== Proteins in immunodepleted blood plasma of control male Sprague Dawley rats at postnatal day 145 (rows 1–162 of 324) ==

Plasma was taken from untreated adult male Sprague Dawley rats at postnatal day 145, as controls for a rat model of chronic prostate inflammation. The samples were depleted of the most abundant plasma proteins by affinity chromatography and then analysed by label-free mass spectrometry.

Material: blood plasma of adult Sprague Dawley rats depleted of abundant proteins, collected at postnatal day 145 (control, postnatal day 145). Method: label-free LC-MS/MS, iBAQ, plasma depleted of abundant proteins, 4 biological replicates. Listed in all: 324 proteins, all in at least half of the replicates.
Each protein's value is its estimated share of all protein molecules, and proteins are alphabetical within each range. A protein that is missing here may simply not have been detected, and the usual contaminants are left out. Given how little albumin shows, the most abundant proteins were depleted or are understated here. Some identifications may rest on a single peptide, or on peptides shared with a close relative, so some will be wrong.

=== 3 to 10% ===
Gene,Protein name
A1i3,Alpha-1-inhibitor 3
Ahsg,Alpha-2-HS-glycoprotein
LOC297568,Murinoglobulin-1
Mug1,Murinoglobulin-1
Mug2,Murinoglobulin-2
Mug2,Murinoglobulin-2

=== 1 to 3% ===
Gene or accession,Name
A1m,Alpha-1-macroglobulin
Alb,Albumin
Apoa1,Apolipoprotein A-I
Apoe,Apolipoprotein E
C3,Complement C3
Fga,Fga protein
G3V9J1,Uncharacterized protein
Gc,Vitamin D-binding protein
Gc,Group specific component
Hpx,Hemopexin
LOC299282,Serine protease inhibitor A3N
P09005,Serine protease inhibitor 2.1
Q65ZS7,Rat apolipoprotein E protein
Q9ERD1,Clusterin
Q9JMK6,TED_complement domain-containing protein
Serpina3c,"Serine (or cysteine) proteinase inhibitor, clade A, member 3C"
Serpina3k,Serine protease inhibitor A3K
Serpina3l,Serine protease inhibitor A3L
Tf,Serotransferrin
Ttr,Transthyretin

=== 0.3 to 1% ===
Gene or accession,Description
A0A0G2JUY4,Ig-like domain-containing protein
A0A0G2JWW4,Ig-like domain-containing protein
A0A0G2JYX2,Ig-like domain-containing protein
A0A0G2K290,Ig-like domain-containing protein
A0A0G2K304,Ig-like domain-containing protein
A0A0G2K3A6,Ig-like domain-containing protein
A0A0G2K473,Ig-like domain-containing protein
A0A0G2K4A4,Ig-like domain-containing protein
A0A0G2K4I8,Ig-like domain-containing protein
A0A0G2K758,Ig-like domain-containing protein
A0A0G2K7S9,Ig-like domain-containing protein
AABR07060872.1,Ig-like domain-containing protein
AABR07065782.1,Ig-like domain-containing protein
AABR07065814.2,Ig-like domain-containing protein
Apoc3,Apolipoprotein C-III
Apoc3,Apolipoprotein C-III
Apoh,Beta-2-glycoprotein 1
Apoh,Apolipoprotein H
Cfb,Complement factor B
Cfb,"B-factor, properdin"
Clu,Clusterin
crp,Pentaxin
D3ZE00,Ig-like domain-containing protein
D3ZJW6,
D4A3D1,Ig-like domain-containing protein
E0A3N4,Serpina3n-like protein
ENSRNOG00000062976,Ig-like domain-containing protein
ENSRNOG00000066380,Ig-like domain-containing protein
ENSRNOG00000066892,Ig-like domain-containing protein
ENSRNOG00000068413,Ig-like domain-containing protein
F1LXY6,Ig-like domain-containing protein
F1M0H4,Ig-like domain-containing protein
F1M3H2,Ig-like domain-containing protein
F1M4R1,Ig-like domain-containing protein
F8SQR6,Immunglobulin heavy chain variable region
Fetub,Fetuin-B
Fgb,Fibrinogen beta chain
Igg-2a,Ig gamma-2A chain C region
Itih4,"Inter alpha-trypsin inhibitor, heavy chain 4"
Kng1,Kininogen-1
Kng2,Kininogen 1
LOC100909605,Serine protease inhibitor A3F-like
LOC299282,Serine protease inhibitor A3N
LOC367586,LOC367586 protein
M0R5S4,Ig-like domain-containing protein
M0R845,Ig-like domain-containing protein
M0R8Q9,Ig-like domain-containing protein
M0RBL2,Ig-like domain-containing protein
M0RDF2,Ig-like domain-containing protein
M0RDR6,Ig-like domain-containing protein
Map1,T-kininogen 1
P01835,"Ig kappa chain C region, B allele"
P01836,"Ig kappa chain C region, A allele"
P08932,T-kininogen 2
Q63030,Rat alpha-smooth muscle actin mRNA
Q63581,Cystatin kininogen-type domain-containing protein
Q6LE95,Kininogen
Saa4,Serum amyloid A protein
Serpina1,Alpha-1-antiproteinase
Serpina3n,Serine protease inhibitor A3N
Tf,Serotransferrin

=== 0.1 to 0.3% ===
Id,Protein
A0A0G2JT95,Ig-like domain-containing protein
A0A0G2JTJ7,Ig-like domain-containing protein
A0A0G2JXP0,Ig-like domain-containing protein
A0A0G2JZL1,Ig-like domain-containing protein
A0A0G2K2D9,Ig-like domain-containing protein
A0A0G2K3L1,Ig-like domain-containing protein
A0A0G2K8C3,Ig-like domain-containing protein
A0A0G2K8P1,Ig-like domain-containing protein
A2m,Alpha-2-macroglobulin
Actb,Beta-actin
Afm,Afm protein
Apoa4,Apolipoprotein A-IV
Apoc2,Apolipoprotein C-II
B2RZB2,Ig-like domain-containing protein
C4,Complement C4
C4a,"Complement component 4, gene 1"
C4a,Complement C4A
C4b,Complement C4B (Chido blood group)
C4bpa,"Complement component 4 binding protein, alpha"
Ces1c,Carboxylesterase 1C
Cfi,Complement factor I
Clu,Clusterin
Cops5,"COP9 (Constitutive photomorphogenic) homolog, subunit 5 (Arabidopsis thaliana)"
Cp,Ceruloplasmin
ENSRNOG00000068908,Ig-like domain-containing protein
ENSRNOG00000070169,Ig-like domain-containing protein
F1LT85,Ig-like domain-containing protein
Fgg,Fibrinogen gamma chain
Gsn,Gelsolin
Hp,Haptoglobin
Ighg,Ighg protein
Ighm,Immunoglobulin heavy constant mu
Itih2,Inter-alpha-trypsin inhibitor heavy chain 2
Itih3,Inter-alpha-trypsin inhibitor heavy chain H3
Kng1,Kininogen-1
Kng2l1,Kng2 protein
LOC103689965,Complement C4-like
LOC103689965,Complement C4-like
LOC286987,Hemiferrin
LOC500183,LOC500183 protein
LOC501233,Carboxylic ester hydrolase
M0R5A0,Ig-like domain-containing protein
M0RCC9,Ig-like domain-containing protein
M0RCK5,Ig-like domain-containing protein
M0RDW9,Ig-like domain-containing protein
Mbl1,Mannose-binding protein A
Orm1,Alpha-1-acid glycoprotein
Plg,Plasminogen
Q5D1M8,Alpha 2 macroglobulin cardiac isoform
Q5FX35,Alpha 2 macroglobulin cardiac isoform
Serpina3m,Serine protease inhibitor A3M
Serpinc1,"Serine (Or cysteine) peptidase inhibitor, clade C (Antithrombin), member 1"
Serpinf2,"RCG33981, isoform CRA_a"
Tcaim,"T-cell activation inhibitor, mitochondrial"

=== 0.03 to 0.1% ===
Id,Protein
Acta2,"Actin, aortic smooth muscle"
Actc1,"Actin, alpha cardiac muscle 1"
Actg1,"Actin, cytoplasmic 2"
Actg2,"Actin, gamma-enteric smooth muscle"
Ak9,Adenylate kinase 9
Apoc1,Apolipoprotein C-I
Azgp1,Zinc-alpha-2-glycoprotein
Azgp1,"Alpha-2-glycoprotein 1, zinc"
Calm1,Calmodulin-1
Calm2,Calmodulin-2
CERP,Ceruloplasmin
Cfh,Cfh protein
Hrg,Histidine-rich glycoprotein
Il17rb,Interleukin 17 receptor B
il1r-ac,Interleukin-1 receptor accessory protein
Itih1,"Inter-alpha trypsin inhibitor, heavy chain 1"
M0R3Q0,Ig-like domain-containing protein
M0R585,Ig-like domain-containing protein
M0R9S8,Ig-like domain-containing protein
M0RDF0,Ig-like domain-containing protein
Tnnc2,"Troponin C, skeletal muscle"

Rat-specific proteinase inhibitors lead the list, including alpha-1-inhibitor 3, murinoglobulin-1 and -2, and serine protease inhibitors A3K, A3L and A3N. Kininogens, including the T-kininogens typical of rat plasma, appear together with complement factor B and C3. The depletion step makes the ranking of albumin, immunoglobulins and transferrin unreliable.